## Sus scrofa PREX1 – Phosphatidylinositol-3,4,5-trisphosphate dependent Rac exchange factor 1 [A0A286ZUE0]

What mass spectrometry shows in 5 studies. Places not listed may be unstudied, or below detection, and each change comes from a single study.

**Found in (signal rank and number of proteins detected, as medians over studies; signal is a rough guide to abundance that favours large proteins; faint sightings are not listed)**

  ileal contents — #120 of 270 (1 study)
  cerebral cortex — #2400 of 4600 (1 study)
  caudate nucleus — #3100 of 5100 (1 study)
  pituitary gland — #3500 of 6400 (1 study)
  lung — #3200 of 4600 (1 study)
  lung — #4100 of 6100 (1 study)